## Escherichia coli rnm (5'-3' exoribonuclease Rnm) [P77766]

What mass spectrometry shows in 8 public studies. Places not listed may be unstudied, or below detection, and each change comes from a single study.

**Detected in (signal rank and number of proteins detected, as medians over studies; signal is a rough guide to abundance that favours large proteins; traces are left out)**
- cultured cells: #1500 of 2200 (4 studies, 1200 to 1700)
- biofilm: #1600 of 2300 (1 study)

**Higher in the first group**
- OOPS interphase (protein-RNA adducts) from UV-cross-linked Escherichia coli K-12 DH5α cells grown in M9LB medium; early stationary phase vs exponential phase: 1.7-fold (n=3)
- Escherichia coli K-12 MG1655 cultures; 5x rnpA49 amplification vs rnpA49 parent, both at 40 C: 1.4-fold (n=2)

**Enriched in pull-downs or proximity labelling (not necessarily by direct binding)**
- pull-downs from Escherichia coli MG1655 lysate with His-tag immobilized DXPS; DXPS pull-down vs blank control: 5.8-fold (n=3, technical repeats)